## TG 18:1_20:0_22:6

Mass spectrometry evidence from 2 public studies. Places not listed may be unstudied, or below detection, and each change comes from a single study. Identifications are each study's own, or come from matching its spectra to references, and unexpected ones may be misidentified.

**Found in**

- mPDAC1 cells (Mus musculus): 1 study
- pancreatic cancer cells (Mus musculus): 1 study

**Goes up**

- human MiaPaCa-2 pancreatic cancer cells | mFOLFIRINOX for 24 h vs vehicle | 2.5x (n=3)

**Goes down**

- mouse pancreatic ductal adenocarcinoma mPDAC1 cells cultured in tumor interstitial fluid medium (TIFM) | alpha-eleostearic acid (50 uM, 24 h) vs vehicle, in TIFM | 14x (n=3)
- KrasG12D; Trp53-null mouse pancreatic ductal adenocarcinoma cells (mPDAC1) cultured in RPMI-1640 | lipid-depleted vs lipid-replete serum, in RPMI | 7.4x (n=3)
- KrasG12D; Trp53-null mouse pancreatic ductal adenocarcinoma cells (mPDAC1) cultured in TIFM | lipid-depleted vs lipid-replete serum, in TIFM | 15x (n=3)
- KrasG12D; Trp53-null mouse pancreatic ductal adenocarcinoma cells (mPDAC1) cultured in TIFM supplemented with 1.149 mM arginine | lipid-depleted vs lipid-replete serum, in TIFM + arginine | 3.9x (n=3)
- KrasG12D; Trp53-null mouse pancreatic ductal adenocarcinoma cells (mPDAC1) cultured in TIFM supplemented with 1.149 mM arginine vs KrasG12D; Trp53-null mouse pancreatic ductal adenocarcinoma cells (mPDAC1) cultured in TIFM | arginine supplementation (1.149 mM) vs none, in TIFM with lipid-replete serum | 2.7x (n=3)